myoz2a, Myozenin 2 in Danio rerio

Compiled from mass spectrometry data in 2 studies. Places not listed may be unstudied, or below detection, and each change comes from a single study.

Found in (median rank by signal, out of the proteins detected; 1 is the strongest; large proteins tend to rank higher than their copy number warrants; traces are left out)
- ventricle — rank 920 of 5000 (1 study)
- larval trunk — rank 990 of 5700 (1 study)
- atrium — rank 3400 of 5300 (1 study)